Title: TUBA8 (Tubulin alpha-8 chain), Bos taurus [Q2HJB8]

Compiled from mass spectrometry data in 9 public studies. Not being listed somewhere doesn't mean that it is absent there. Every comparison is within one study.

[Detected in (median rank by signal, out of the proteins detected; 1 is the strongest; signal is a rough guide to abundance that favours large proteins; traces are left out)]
skeletal muscle  #270 of 940 (1 study)
longissimus thoracis muscle  #360 of 600 (1 study)
sperm  #830 of 1700 (3 studies, 200 to 1200)
Brie cheese (microbial community with Bos taurus)  #750 of 1400 (1 study)
arcuate nucleus  #2200 of 4300 (1 study)

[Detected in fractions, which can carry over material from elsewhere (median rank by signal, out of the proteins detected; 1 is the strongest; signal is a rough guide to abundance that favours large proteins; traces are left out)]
oviduct, decellularized extracellular matrix  #450 of 2500 (1 study)
heart, mitochondria  #960 of 3500 (1 study)

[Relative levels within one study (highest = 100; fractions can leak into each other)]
oviduct decellularized extracellular matrix 100, endometrium decellularized extracellular matrix 21

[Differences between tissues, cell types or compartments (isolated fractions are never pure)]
endometrium vs oviduct — Bos taurus decellularized extracellular matrix — 4.5x lower (n=10)